Solute carrier family 37 (glucose-6-phosphate transporter), member 4 (Slc37a4), Mus musculus [A0A1L1SUI3]

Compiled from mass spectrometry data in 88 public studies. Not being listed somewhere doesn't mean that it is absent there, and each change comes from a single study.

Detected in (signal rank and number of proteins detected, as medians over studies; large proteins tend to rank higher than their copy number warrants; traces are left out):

* hepatocytes: rank 750 of 6600 (3 studies, 590 to 3000)
* gastrocnemius muscle: rank 760 of 4700 (2 studies, 640 to 880)
* kidney tubules: rank 880 of 6100 (2 studies, 640 to 1100)
* quadriceps muscle: rank 740 of 4000 (3 studies, 710 to 740)
* tibialis anterior muscle: rank 580 of 2500 (2 studies, 480 to 680)
* skeletal muscle: rank 620 of 2800 (7 studies, 400 to 2700)
* pancreatic islets: rank 1200 of 5900 (3 studies, 990 to 3400)
* primary neurons: rank 1700 of 9200 (1 study)
* liver: rank 1300 of 5400 (36 studies, middle half 1000 to 1900)
* kidney: rank 1400 of 5800 (10 studies, middle half 1200 to 1800)
* rectus femoris muscle: rank 1000 of 2700 (1 study)
* triceps brachii muscle: rank 1100 of 2000 (1 study)
* intestine: rank 2400 of 7800 (2 studies, 2300 to 2600)
* intestinal epithelial cells: rank 2400 of 7300 (1 study)
* cardiomyocytes: rank 2100 of 5500 (1 study)
* cortex: rank 2700 of 6700 (1 study)
* muscle: rank 2000 of 3500 (1 study)
* sperm: rank 2200 of 4200 (3 studies, 1300 to 3500)
* kidney glomerulus: rank 3200 of 8800 (1 study)
* soleus muscle: rank 2700 of 5100 (2 studies, 2200 to 3200)
* spinal cord stem cell cultures: rank 3500 of 7700 (1 study)
* glomeruli: rank 3900 of 9700 (1 study)
* brain: rank 3500 of 6900 (4 studies, 3300 to 6100)
* heart: rank 3600 of 6800 (2 studies, 2800 to 4400)
* lung: rank 4200 of 9100 (2 studies, 3900 to 4500)
* cortical neurons: rank 3900 of 6900 (1 study)
* Th17 cells: rank 3700 of 6000 (1 study)
* large intestine: rank 4100 of 7300 (1 study)
* MIN6 cells: rank 4500 of 8300 (1 study)
* peritoneal macrophages: rank 4100 of 6800 (1 study)
* pancreas: rank 4400 of 7900 (1 study)
* ileum: rank 3900 of 6100 (1 study)
* hepatoma cells: rank 4700 of 8600 (1 study)
* distal colon: rank 3900 of 6000 (1 study)
* proximal colon: rank 3900 of 5900 (1 study)
* CD4+ T cells: rank 4500 of 7500 (2 studies, 4100 to 5000)
* forebrain: rank 5000 of 7600 (1 study)
* thalamus: rank 6100 of 8800 (1 study)

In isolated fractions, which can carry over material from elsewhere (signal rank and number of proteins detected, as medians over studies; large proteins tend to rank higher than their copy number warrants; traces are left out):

* skeletal muscle, integral membranes: rank 300 of 1100 (1 study)
* skeletal muscle, soluble fraction: rank 560 of 3100 (1 study)
* gastrocnemius muscle, soluble fraction: rank 1100 of 4300 (1 study)

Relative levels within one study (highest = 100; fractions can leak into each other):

* liver 100, kidney 91, brain 26
* kidney 100, liver 92, brain 18
* skeletal muscle 100, kidney 40, liver 27, large intestine 10, down to subcutaneous white adipose tissue 5

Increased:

* TLR9 ligand added vs none, in wild-type B cells stimulated with anti-IgM and anti-CD40 [splenic CD23+ B cells from mice, purified and stimulated in vitro]: 1.9x (n=4)
* TLR9 ligand added vs none, in Rock1 knockout B cells stimulated with anti-IgM and anti-CD40 [splenic CD23+ B cells from mice, purified and stimulated in vitro]: 2.1x (n=4)
* 4 weeks vs 1 week of age [kidney of C57BL/6J mice]: 2.1x (n=10)
* 4 weeks vs 1 week of age [spleen of C57BL/6J mice]: 1.8x (n=10)

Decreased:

* activated vs naive [primary B cells from mouse lymph nodes]: quantified only in Naive (n=3)
* CD3/CD28 stimulation for 48 h vs not stimulated, Foxk1 knockout [CD8+ T cells from wild-type mice]: 2.1x (n=4)
* hepatocyte Tsc1 knockout with RagA GTP vs wild type [livers of adult female mice after 24 h fasting]: 1.4x (n=4)
* beta-cell Vps41 knockout vs floxed control [pancreatic islets of female mice]: 2.3x (n=3)
* treated vs untreated [proximal colon of mice]: 1.7x (n=8)

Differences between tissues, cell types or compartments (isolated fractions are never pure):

* kidney vs brain [Mus musculus]: 3.5x higher (n=2)
* kidney vs brain [Mus musculus]: 5.4x higher (n=2)
* kidney vs liver, ZT7 [Mus musculus nuclear extract]: 3.1x lower (n=3)
* liver vs brain [Mus musculus]: 3.9x higher (n=2)
* liver vs brain [Mus musculus]: 5x higher (n=2)
* lung vs liver, ZT10 [Mus musculus nuclear extract]: quantified only in Liver ZT10 (n=3)